**Yarrowia lipolytica W29 proteome at 23 h versus 8 h of culture**

Wild-type Yarrowia lipolytica W29 was followed over a multi-day culture as part of a study of lipid and central carbon metabolism. Cells harvested at 23 h are compared with cells at 8 h. Whole-cell soluble proteins were quantified with TMTpro isobaric tags.

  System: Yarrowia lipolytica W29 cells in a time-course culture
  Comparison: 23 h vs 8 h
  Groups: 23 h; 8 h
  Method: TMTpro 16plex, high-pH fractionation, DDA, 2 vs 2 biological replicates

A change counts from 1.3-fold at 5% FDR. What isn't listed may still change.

Of 3972 proteins tested, 10 were higher and 50 lower in “23 h” than in “8 h”.

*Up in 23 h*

| gene or accession | description | fold | consistent replicates |
| --- | --- | --- | --- |
| YALI_ATCC20460_F011900.1 | Note:Protein of unknown function | 4x | 2/2 |
| YALI_ATCC20460_C001740.1 | Note:Protein of unknown function | 3.5x | 2/2 |
| YALI_ATCC20460_C007720.1 | Note:Similar to CTR1 Copper transport protein CTR1 (Candida albicans (strain SC5314 / ATCC MYA-2876)) | 3.2x | 2/2 |
| YALI_ATCC20460_C006390.1 | Note:Similar to SOD Superoxide dismutase | 3x | 2/2 |
| YALI_ATCC20460_C006820.1 | Note:Similar to DDB_G0274527 Zinc-regulated GTPase metalloprotein activator 1 (Dictyostelium discoideum) | 2.7x | 2/2 |
| YALI_ATCC20460_D001450.1 | Note:Protein of unknown function | 2.6x | 2/2 |
| YALI_ATCC20460_E005650.1 | Note:Protein of unknown function | 2.5x | 2/2 |
| YALI_ATCC20460_F002220.1 | Note:Similar to nuc-1 Phosphorus acquisition-controlling protein (Neurospora crassa (strain ATCC 24698 / 74-OR23-1A / CBS 708.71 / DSM 1257 / FGSC 987)) | 2.3x | 2/2 |
| YALI_ATCC20460_D010630.1 | Note:Similar to SSO1 Protein SSO1 (Saccharomyces cerevisiae (strain ATCC 204508 / S288c)) | 2.2x | 2/2 |
| YALI_ATCC20460_F008190.1 | Note:Similar to HEM15 Ferrochelatase, mitochondrial (Saccharomyces cerevisiae (strain ATCC 204508 / S288c)) | 2.1x | 2/2 |

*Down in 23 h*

| id | protein | fold | consistent replicates |
| --- | --- | --- | --- |
| SOD1 | Note:Similar to SOD1 Superoxide dismutase | 11x | 2/2 |
| YALI_ATCC20460_B008890.1 | Note:Similar to YALI0B21846g 4-hydroxyphenylpyruvate dioxygenase (Yarrowia lipolytica (strain CLIB 122 / E 150)) | 9.7x | 2/2 |
| YALI_ATCC20460_A006920.1 | Note:Similar to btcD Alpha-ketoglutarate-dependent dioxygenase btcD (Neocamarosporium betae) | 9.3x | 2/2 |
| YALI_ATCC20460_F009660.1 | Note:Similar to JLP1 Alpha-ketoglutarate-dependent sulfonate dioxygenase (Saccharomyces cerevisiae (strain ATCC 204508 / S288c)) | 7.7x | 2/2 |
| lip2 | Note:Similar to LIH1 Putative lipase LIH1 (Saccharomyces cerevisiae (strain ATCC 204508 / S288c)) | 7.4x | 2/2 |
| YALI_ATCC20460_F004760.1 | Note:Protein of unknown function | 6.2x | 2/2 |
| YALI_ATCC20460_B008880.1 | Note:Similar to poxM Cytochrome P450 monooxygenase poxM (Penicillium oxalicum (strain 114-2 / CGMCC 5302)) | 5.6x | 2/2 |
| YALI_ATCC20460_B008740.1 | Note:Similar to btcD Alpha-ketoglutarate-dependent dioxygenase btcD (Neocamarosporium betae) | 5.6x | 2/2 |
| YALI_ATCC20460_B008900.1 | Note:Similar to hmgX L-tyrosine degradation gene cluster protein hmgX (Aspergillus fumigatus (strain ATCC MYA-4609 / CBS 101355 / FGSC A1100 / Af293)) | 5.2x | 2/2 |
| LIP8 | Note:Similar to mdlA Secreted mono- and diacylglycerol lipase A (Penicillium camembertii) | 5.1x | 2/2 |
| YALI_ATCC20460_A004920.1 | Note:Similar to ADH2 Alcohol dehydrogenase 2 (Yarrowia lipolytica (strain CLIB 122 / E 150)) | 5x | 2/2 |
| YALI_ATCC20460_A003830.1 | Note:Similar to SPBC460.04c Putative alpha-ketoglutarate-dependent sulfonate dioxygenase (Schizosaccharomyces pombe (strain 972 / ATCC 24843)) | 5x | 2/2 |
| XPR2 | Note:Similar to XPR2 Alkaline extracellular protease (Yarrowia lipolytica (strain CLIB 122 / E 150)) | 5x | 2/2 |
| YALI_ATCC20460_D008620.1 | Note:Similar to cnsP Alpha-ketoglutarate-dependent dioxygenase cnsP (Penicillium expansum) | 4.4x | 2/2 |
| YALI_ATCC20460_D011350.1 | Note:Similar to fahA Fumarylacetoacetase fahA (Aspergillus fumigatus (strain ATCC MYA-4609 / CBS 101355 / FGSC A1100 / Af293)) | 4.2x | 2/2 |
| YALI_ATCC20460_D011360.1 | Note:Similar to hmgA Homogentisate 1,2-dioxygenase hmgA (Aspergillus fumigatus (strain ATCC MYA-4609 / CBS 101355 / FGSC A1100 / Af293)) | 4.2x | 2/2 |
| YALI_ATCC20460_A006910.1 | Note:Similar to GLY1 Low-specificity L-threonine aldolase (Eremothecium gossypii (strain ATCC 10895 / CBS 109.51 / FGSC 9923 / NRRL Y-1056)) | 3.9x | 2/2 |
| YALI_ATCC20460_D000520.1 | Note:Similar to OYE2 NADPH dehydrogenase 2 (Saccharomyces cerevisiae (strain ATCC 204508 / S288c)) | 3.7x | 2/2 |
| ADH2 | Note:Similar to ADH2 Alcohol dehydrogenase 2 (Yarrowia lipolytica (strain CLIB 122 / E 150)) | 3.6x | 2/2 |
| YALI_ATCC20460_E003260.1 | Note:Similar to CAR1 Arginase (Kluyveromyces lactis (strain ATCC 8585 / CBS 2359 / DSM 70799 / NBRC 1267 / NRRL Y-1140 / WM37)) | 3.5x | 2/2 |
| YALI_ATCC20460_C000110.1 | Note:Similar to YJR096W Uncharacterized oxidoreductase YJR096W (Saccharomyces cerevisiae (strain ATCC 204508 / S288c)) | 3.3x | 2/2 |
| YALI_ATCC20460_B003340.1 | Note:Similar to RPS29A Small ribosomal subunit protein uS14A (Saccharomyces cerevisiae (strain ATCC 204508 / S288c)) | 3.3x | 2/2 |
| YALI_ATCC20460_D009740.1 | Note:Similar to Dbt Lipoamide acyltransferase component of branched-chain alpha-keto acid dehydrogenase complex, mitochondrial (Mus musculus) | 3.2x | 2/2 |
| YALI_ATCC20460_E005270.1 | Note:Similar to IVD Isovaleryl-CoA dehydrogenase, mitochondrial (Arabidopsis thaliana) | 3.2x | 2/2 |
| YALI_ATCC20460_E001070.1 | Note:Protein of unknown function | 3.2x | 2/2 |
| YALI_ATCC20460_B003100.1 | Note:Similar to MET16 Phosphoadenosine phosphosulfate reductase (Saccharomyces cerevisiae (strain ATCC 204508 / S288c)) | 3.1x | 2/2 |
| YALI_ATCC20460_F008390.1 | Note:Similar to BAT2 Branched-chain-amino-acid aminotransferase, cytosolic (Saccharomyces cerevisiae (strain ATCC 204508 / S288c)) | 3.1x | 2/2 |
| YALI_ATCC20460_B005770.1 | Note:Similar to mccA Methylcrotonoyl-CoA carboxylase subunit alpha, mitochondrial (Dictyostelium discoideum) | 3x | 2/2 |
| YALI_ATCC20460_B009150.1 | Note:Similar to aciA Formate dehydrogenase (Emericella nidulans (strain FGSC A4 / ATCC 38163 / CBS 112.46 / NRRL 194 / M139)) | 3x | 2/2 |
| YALI_ATCC20460_E010580.1 | Note:Similar to CYP52A3-A Cytochrome P450 52A3-A (Candida maltosa) | 3x | 2/2 |
| YALI_ATCC20460_B002960.1 | Note:Similar to 4CL1 4-coumarate-CoA ligase 1 (Narcissus pseudonarcissus) | 2.9x | 2/2 |
| YALI_ATCC20460_F009360.1 | Note:Similar to MYCGRDRAFT_76805 Enoyl-CoA isomerase/hydratase MYCGRDRAFT_76805 (Zymoseptoria tritici (strain CBS 115943 / IPO323)) | 2.9x | 2/2 |
| YALI_ATCC20460_F002180.1 | Note:Similar to bkdB 2-oxoisovalerate dehydrogenase subunit beta, mitochondrial (Dictyostelium discoideum) | 2.9x | 2/2 |
| YALI_ATCC20460_F011160.1 | Note:Similar to oxct1 Probable succinyl-CoA:3-ketoacid coenzyme A transferase, mitochondrial (Dictyostelium discoideum) | 2.8x | 2/2 |
| YALI_ATCC20460_C003820.1 | Note:Similar to AAE7 Acetate/butyrate--CoA ligase AAE7, peroxisomal (Arabidopsis thaliana) | 2.8x | 2/2 |
| YALI_ATCC20460_E005280.1 | Note:Similar to Mccc2 Probable methylcrotonoyl-CoA carboxylase beta chain, mitochondrial (Drosophila melanogaster) | 2.8x | 2/2 |
| YALI_ATCC20460_C008410.1 | Note:Protein of unknown function | 2.8x | 2/2 |
| LYC1 | Note:Similar to LYC1 Lysine acetyltransferase (Yarrowia lipolytica (strain CLIB 122 / E 150)) | 2.8x | 2/2 |
| YALI_ATCC20460_D006910.1 | Note:Similar to fma1 Methionine aminopeptidase 1 (Schizosaccharomyces pombe (strain 972 / ATCC 24843)) | 2.7x | 2/2 |
| YALI_ATCC20460_D002800.1 | Note:Similar to PDC1 Pyruvate decarboxylase (Kluyveromyces lactis (strain ATCC 8585 / CBS 2359 / DSM 70799 / NBRC 1267 / NRRL Y-1140 / WM37)) | 2.7x | 2/2 |
| YALI_ATCC20460_D002950.1 | Note:Similar to fetC Iron transport multicopper oxidase fetC (Epichloe festucae (strain E2368)) | 2.6x | 2/2 |
| YALI_ATCC20460_F004160.1 | Note:Similar to FDH1 S-(hydroxymethyl)glutathione dehydrogenase (Candida maltosa) | 2.5x | 2/2 |
| YALI_ATCC20460_C006230.1 | Note:Similar to psoE Glutathione S-transferase psoE (Aspergillus fumigatus (strain ATCC MYA-4609 / CBS 101355 / FGSC A1100 / Af293)) | 2.5x | 2/2 |
| YALI_ATCC20460_E003880.1 | Note:Similar to egt-2 Hercynylcysteine sulfoxide lyase (Neurospora crassa (strain ATCC 24698 / 74-OR23-1A / CBS 708.71 / DSM 1257 / FGSC 987)) | 2.5x | 2/2 |
| YALI_ATCC20460_B007920.1 | Note:Similar to YOL057W Probable dipeptidyl peptidase 3 (Saccharomyces cerevisiae (strain ATCC 204508 / S288c)) | 2.5x | 2/2 |
| YALI_ATCC20460_F001140.1 | Note:Similar to Hibadh 3-hydroxyisobutyrate dehydrogenase, mitochondrial (Drosophila melanogaster) | 2.4x | 2/2 |
| YALI_ATCC20460_D005250.1 | Note:Similar to Hao1 2-Hydroxyacid oxidase 1 (Rattus norvegicus) | 2.3x | 2/2 |
| YALI_ATCC20460_E005600.1 | Note:Similar to YFR006W Uncharacterized peptidase YFR006W (Saccharomyces cerevisiae (strain ATCC 204508 / S288c)) | 2.3x | 2/2 |
| YALI_ATCC20460_B002130.1 | Note:Similar to APE4 Aspartyl aminopeptidase 4 (Saccharomyces cerevisiae (strain ATCC 204508 / S288c)) | 2.3x | 2/2 |
| YALI_ATCC20460_E004310.1 | Note:Protein of unknown function | 2.1x | 2/2 |

Several tyrosine-degradation enzymes (4-hydroxyphenylpyruvate dioxygenase, homogentisate dioxygenase, fumarylacetoacetase) are lower at 23 h. So are branched-chain amino acid catabolic enzymes (BAT2, isovaleryl-CoA dehydrogenase, methylcrotonoyl-CoA carboxylase), secreted lipases and the XPR2 alkaline protease. Cu/Zn SOD1 drops while another superoxide dismutase and the copper importer CTR1 rise, a pattern consistent with cells adapting to scarce copper.